Xenopus tropicalis lmna (Lamin A/C)

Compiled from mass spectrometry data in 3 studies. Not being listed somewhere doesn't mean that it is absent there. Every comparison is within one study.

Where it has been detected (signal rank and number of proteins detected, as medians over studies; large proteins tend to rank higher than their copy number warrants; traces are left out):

- toe tip | #14 of 2300 (1 study)
- toe tip with claw | #24 of 2100 (1 study)
- stratum corneum | #15 of 290 (1 study)
- back skin | #48 of 2100 (1 study)

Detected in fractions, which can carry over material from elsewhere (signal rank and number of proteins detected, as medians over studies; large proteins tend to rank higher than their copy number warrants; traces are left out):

- skin, stratum corneum | #85 of 1200 (1 study)

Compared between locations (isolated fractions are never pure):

- clawless outer toe tips vs back skin, in Xenopus tropicalis: 1.9x higher (n=3)
- clawed inner toe tips vs back skin, in Xenopus tropicalis: 1.8x higher (n=3)